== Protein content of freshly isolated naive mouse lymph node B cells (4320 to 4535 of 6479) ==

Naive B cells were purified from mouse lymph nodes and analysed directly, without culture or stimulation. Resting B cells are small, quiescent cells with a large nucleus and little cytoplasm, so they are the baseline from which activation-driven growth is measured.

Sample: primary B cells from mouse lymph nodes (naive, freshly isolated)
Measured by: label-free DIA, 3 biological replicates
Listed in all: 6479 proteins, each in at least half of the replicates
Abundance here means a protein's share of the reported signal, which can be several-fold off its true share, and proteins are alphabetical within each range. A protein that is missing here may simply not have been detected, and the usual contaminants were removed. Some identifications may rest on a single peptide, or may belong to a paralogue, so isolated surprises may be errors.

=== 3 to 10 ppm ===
gene	name
Abhd10	Palmitoyl-protein thioesterase ABHD10, mitochondrial
Acot8	Acyl-coenzyme A thioesterase 8
Adat1	tRNA-specific adenosine deaminase 1
Aff3	AF4/FMR2 family member 3
Agpat4	1-acyl-sn-glycerol-3-phosphate acyltransferase delta
Alcam	CD166 antigen
Ambra1	Activating molecule in BECN1-regulated autophagy protein 1
Ankrd11	Ankyrin repeat domain-containing protein 11
Anks1a	Ankyrin repeat and SAM domain-containing protein 1A
Ankzf1	tRNA endonuclease ANKZF1
Apoh	Beta-2-glycoprotein 1
Arfgap3	ADP-ribosylation factor GTPase-activating protein 3
Arl6ip4	ADP-ribosylation factor-like protein 6-interacting protein 4
Armc6	Armadillo repeat-containing protein 6
Ascc2	Activating signal cointegrator 1 complex subunit 2
Atl2	Atlastin-2
Basp1	Brain acid soluble protein 1
Bcl3	B-cell lymphoma 3 protein homolog
Bloc1s1	Biogenesis of lysosome-related organelles complex 1 subunit 1
Bloc1s2	Biogenesis of lysosome-related organelles complex 1 subunit 2
Bloc1s3	Biogenesis of lysosome-related organelles complex 1 subunit 3
Bpifa2	BPI fold-containing family A member 2
Brms1l	Breast cancer metastasis-suppressor 1-like protein
Brwd1	Bromodomain and WD repeat-containing protein 1
Bsg	Basigin
Bud13	BUD13 homolog
Camk2g	Calcium/calmodulin-dependent protein kinase type II subunit gamma
Cant1	Soluble calcium-activated nucleotidase 1
Cars2	Probable cysteine--tRNA ligase, mitochondrial
Ccdc137	Coiled-coil domain-containing protein 137
Ccdc51	Mitochondrial potassium channel
Ccdc71l	E9Q4Coiled-coil domain containing 71 like
Ccnh	Cyclin-H
Cdk19	Cyclin-dependent kinase 19
Cdk6	Cyclin-dependent kinase 6
Cdkal1	Threonylcarbamoyladenosine tRNA methylthiotransferase
Cdyl	Chromodomain Y-like protein
Cenpa	Histone H3-like centromeric protein A
Chid1	Chitinase domain-containing protein 1
Clcn7	H(+)/Cl(-) exchange transporter 7
Cmtm6	CKLF-like MARVEL transmembrane domain-containing protein 6
Cnot8	CCR4-NOT transcription complex subunit 8
Cntrob	Centrobin
Cog3	Conserved oligomeric Golgi complex subunit 3
Commd7	COMM domain-containing protein 7
Coq5	2-methoxy-6-polyprenyl-1,4-benzoquinol methylase, mitochondrial
Ctu1	Cytoplasmic tRNA 2-thiolation protein 1
Custos	Protein CUSTOS
Cyb5r4	Cytochrome b5 reductase 4
Cyth4	Cytohesin-4
Dctn5	Dynactin subunit 5
Dgcr8	Microprocessor complex subunit DGCR8
Dhdh	Trans-1,2-dihydrobenzene-1,2-diol dehydrogenase
Dhx33	ATP-dependent RNA helicase DHX33
Dolpp1	Dolichyldiphosphatase 1
Dph1	2-(3-amino-3-carboxypropyl)histidine synthase subunit 1
Dynlrb1	Dynein light chain roadblock-type 1
Dynlt3	Dynein light chain Tctex-type 3
Eif4e2	Eukaryotic translation initiation factor 4E type 2
Enoph1	Enolase-phosphatase E1
Ercc1	DNA excision repair protein ERCC-1
Ergic3	Endoplasmic reticulum-Golgi intermediate compartment protein 3
F5	Coagulation factor V
Fam20b	Glycosaminoglycan xylosylkinase
Fam91a1	Protein FAM91A1
Fam98a	Protein FAM98A
Ferry3	FERRY endosomal RAB5 effector complex subunit 3
Fiz1	Flt3-interacting zinc finger protein 1
Gcfc2	Intron Large complex component GCFC2
Gemin4	Q3Gem-associated protein 4
Ghdc	GH3 domain-containing protein
Gle1	mRNA export factor GLE1
Glipr2	Golgi-associated plant pathogenesis-related protein 1
Golt1b	Vesicle transport protein GOT1B
Gon4l	GON-4-like protein
Gpalpp1	GPALPP motifs-containing protein 1
Gpat3	Glycerol-3-phosphate acyltransferase 3
Gpn1	GPN-loop GTPase 1
Gpr183	G-protein coupled receptor 183
Gsto1	Glutathione S-transferase omega-1
Guf1	Translation factor Guf1, mitochondrial
Gusb	Beta-glucuronidase
Haus3	HAUS augmin-like complex subunit 3
Haus4	HAUS augmin-like complex subunit 4
Hdac8	Histone deacetylase 8
Heatr3	HEAT repeat-containing protein 3
Hk2	Hexokinase-2
Hps3	BLOC-2 complex member HPS3
Hsd11b1	11-beta-hydroxysteroid dehydrogenase 1
Hspbap1	HSPB1-associated protein 1
Ighg1	Ig gamma-1 chain C region secreted form
Ighv3-6	Ig heavy chain V region 3-6
Ing5	Inhibitor of growth protein 5
Ino80c	INO80 complex subunit C
Ints12	Integrator complex subunit 12
Ints15	Integrator complex subunit 15
Jagn1	Protein jagunal homolog 1
Jakmip1	Janus kinase and microtubule-interacting protein 1
Kat2a	Histone acetyltransferase KAT2A
Kdm6a	Lysine-specific demethylase 6A
Kin	DNA/RNA-binding protein KIN17
Klc2	Kinesin light chain 2
L3mbtl3	Lethal(3)malignant brain tumor-like protein 3
Lgals8	Galectin-8
Lpcat2	Lysophosphatidylcholine acyltransferase 2
Lrrc20	Leucine-rich repeat-containing protein 20
Ly6e	Lymphocyte antigen 6E
Maea	E3 ubiquitin-protein transferase MAEA
Mafk	Transcription factor MafK
Maip1	m-AAA protease-interacting protein 1, mitochondrial
Map3k7	Mitogen-activated protein kinase kinase kinase 7
Map7d1	MAP7 domain-containing protein 1
Med8	Mediator of RNA polymerase II transcription subunit 8
Mfn1	Mitofusin-1
Mgmt	Methylated-DNA--protein-cysteine methyltransferase
Mpc1	Mitochondrial pyruvate carrier 1
Mrpl10	Large ribosomal subunit protein uL10m
Mrpl18	Large ribosomal subunit protein uL18m
Mrpl53	Large ribosomal subunit protein mL53
Mrps15	Small ribosomal subunit protein uS15m
Mrps26	Small ribosomal subunit protein mS26
Msantd2	Myb/SANT-like DNA-binding domain-containing protein 2
Msl1	Male-specific lethal 1 homolog
mt-Co3	Cytochrome c oxidase subunit 3
Mtmr9	Myotubularin-related protein 9
Myl11	Myosin regulatory light chain 11
Naa30	N-alpha-acetyltransferase 30
Ndufa1	NADH dehydrogenase [ubiquinone] 1 alpha subcomplex subunit 1
Nin	Ninein
Nktr	NK-tumor recognition protein
Npc1	NPC intracellular cholesterol transporter 1
Opa3	Optic atrophy 3 protein homolog
Orc3	Origin recognition complex subunit 3
P10404	MLV-related proviral Env polyprotein
Pacc1	Proton-activated chloride channel
Paxx	Protein PAXX
Pbxip1	Pre-B-cell leukemia transcription factor-interacting protein 1
Pex3	Peroxisomal biogenesis factor 3
Pex5	Peroxisomal targeting signal 1 receptor
Pgs1	CDP-diacylglycerol--glycerol-3-phosphate 3-phosphatidyltransferase, mitochondrial
Phc3	Polyhomeotic-like protein 3
Pias2	E3 SUMO-protein ligase PIAS2
Plbd2	Putative phospholipase B-like 2
Plekhm1	Pleckstrin homology domain-containing family M member 1
Plekho1	Pleckstrin homology domain-containing family O member 1
Pold4	DNA polymerase delta subunit 4
Polr1f	DNA-directed RNA polymerase I subunit RPA43
Polr3e	DNA-directed RNA polymerase III subunit RPC5
Ppp1r14b	Protein phosphatase 1 regulatory subunit 14B
Prim1	DNA primase small subunit
Prmt3	Protein arginine N-methyltransferase 3
Psmg3	Proteasome assembly chaperone 3
Ptpn18	Tyrosine-protein phosphatase non-receptor type 18
Ptpra	Receptor-type tyrosine-protein phosphatase alpha
Q3U6N9	UPF0488 protein C8orf33 homolog
Q8WUR0	Protein C19orf12 homolog
Q9CQ90	Uncharacterized protein C9orf85 homolog
Rabgap1l	Rab GTPase-activating protein 1-like
Rad1	Cell cycle checkpoint protein RAD1
Rai1	Retinoic acid-induced protein 1
Rasgrp3	Q69MKIAA0846 protein
Rchy1	RING finger and CHY zinc finger domain-containing protein 1
Rdh13	Retinol dehydrogenase 13
Rimoc1	RAB7A-interacting MON1-CCZ1 complex subunit 1
Rnf25	E3 ubiquitin-protein ligase RNF25
Rnf7	RING-box protein 2
Rsrc2	Arginine/serine-rich coiled-coil protein 2
S100a13	Protein S100-A13
S100a4	Protein S100-A4
Sccpdh	Saccharopine dehydrogenase-like oxidoreductase
Setd3	Actin-histidine N-methyltransferase
Sfr1	Swi5-dependent recombination DNA repair protein 1 homolog
Sgsh	Q3N-sulfoglucosamine sulfohydrolase
Shprh	E3 ubiquitin-protein ligase SHPRH
Siglec1	Sialoadhesin
Slamf6	SLAM family member 6
Slc25a10	Mitochondrial dicarboxylate carrier
Slirp	SRA stem-loop-interacting RNA-binding protein, mitochondrial
Slmap	Sarcolemmal membrane-associated protein
Smc4	Structural maintenance of chromosomes protein 4
Spart	Spartin
Spast	Spastin
Spn	Leukosialin
Stxbp5	Syntaxin-binding protein 5
Taok1	Serine/threonine-protein kinase TAO1
Tdp2	Tyrosyl-DNA phosphodiesterase 2
Tespa1	Protein TESPA1
Tfb1m	Dimethyladenosine transferase 1, mitochondrial
Tgs1	Trimethylguanosine synthase
Thbs4	Thrombospondin-4
Tmem126a	Transmembrane protein 126A
Tmem254	Transmembrane protein 254
Tmem30a	Cell cycle control protein 50A
Tmem87a	Transmembrane protein 87A
Tmf1	TATA element modulatory factor
Tnip1	TNFAIP3-interacting protein 1
Tomm20	Mitochondrial import receptor subunit TOM20 homolog
Tomm40l	Mitochondrial import receptor subunit TOM40B
Trnau1ap	tRNA selenocysteine 1-associated protein 1
Tsr2	Pre-rRNA-processing protein TSR2 homolog
Ttc33	Tetratricopeptide repeat protein 33
Ubap1	Ubiquitin-associated protein 1
Uros	Uroporphyrinogen-III synthase
Usp16	Ubiquitin carboxyl-terminal hydrolase 16
Vps72	Vacuolar protein sorting-associated protein 72 homolog
Wars2	Tryptophan--tRNA ligase, mitochondrial
Xxylt1	Xyloside xylosyltransferase 1
Yif1b	Protein YIF1B
Zbtb11	Zinc finger and BTB domain-containing protein 11
Zc3h12a	Endoribonuclease ZC3H12A
Zfand6	AN1-type zinc finger protein 6
Zfp36l1	mRNA decay activator protein ZFP36L1
Znf280d	Zinc finger protein 280D
Znf771	Zinc finger protein 771
Zng1	Zinc-regulated GTPase metalloprotein activator 1
Zyg11b	Protein zyg-11 homolog B